**UBE2A – Ubiquitin conjugating enzyme E2 A in Sus scrofa**

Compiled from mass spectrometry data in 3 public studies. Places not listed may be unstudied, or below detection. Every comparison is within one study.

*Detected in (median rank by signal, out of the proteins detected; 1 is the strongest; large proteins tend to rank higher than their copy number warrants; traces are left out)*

- longissimus dorsi muscle; no. 3400 of 5100 (1 study)
- pancreatic ductal organoids; no. 4500 of 8300 (1 study)

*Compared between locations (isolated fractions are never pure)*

- jejunum vs proximal colon, in gastrointestinal mucus of adult pig: 1.4× lower (n=3)